**Sus scrofa SRP68 (Signal recognition particle subunit SRP68)**

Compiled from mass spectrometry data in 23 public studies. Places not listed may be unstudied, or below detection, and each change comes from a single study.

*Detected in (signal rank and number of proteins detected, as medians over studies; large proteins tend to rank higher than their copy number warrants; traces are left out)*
- pancreas — no. 560 of 6500 (2 studies, 540 to 580)
- pituitary gland — no. 570 of 6400 (1 study)
- skeletal muscle — no. 560 of 3000 (1 study)
- anterior pituitary cells — no. 940 of 6400 (1 study)
- stomach fundus — no. 650 of 2400 (1 study)
- pancreatic ductal organoids — no. 1300 of 8300 (1 study)
- granulosa cells — no. 910 of 3700 (2 studies, 790 to 1000)
- liver — no. 1300 of 5600 (1 study)
- IPEC-J2 cells — no. 790 of 2000 (1 study)
- vocal fold — no. 690 of 1600 (1 study)
- small intestine submucosa — no. 650 of 1300 (1 study)
- distal colon — no. 1100 of 3200 (1 study)
- peripheral blood mononuclear cells — no. 1100 of 2800 (1 study)
- endometrium — no. 1400 of 5100 (1 study)
- lung — no. 1500 of 4600 (1 study)
- right atrium — no. 1600 of 5200 (1 study)
- left atrium — no. 1700 of 5200 (1 study)
- IPEC-J2 cells (Sus scrofa with Salmonella enterica) — no. 1100 of 2100 (1 study)
- ileum — no. 1400 of 3300 (1 study)
- left ventricle — no. 1700 of 5000 (1 study)
- kidney — no. 1400 of 3300 (1 study)
- duodenum — no. 1500 of 3500 (1 study)
- jejunum — no. 1500 of 3500 (1 study)
- right ventricle — no. 1800 of 5000 (1 study)
- proximal colon — no. 1600 of 3500 (1 study)
- stomach pylorus — no. 1500 of 3000 (1 study)
- breast — no. 1300 of 2200 (1 study)
- lung — no. 2200 of 6100 (1 study)
- cecum — no. 1700 of 3500 (1 study)
- lung lower lobe — no. 1600 of 3200 (1 study)
- lung upper lobe — no. 1600 of 2900 (1 study)
- heart left ventricle — no. 2100 of 3500 (1 study)
- caudate nucleus — no. 2600 of 5100 (1 study)
- cerebral cortex — no. 3100 of 4600 (1 study)
- longissimus dorsi muscle — no. 3500 of 5100 (1 study)

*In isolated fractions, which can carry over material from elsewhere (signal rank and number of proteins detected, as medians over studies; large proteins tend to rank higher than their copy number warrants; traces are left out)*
- breast, decellularized extracellular matrix — no. 230 of 1300 (1 study)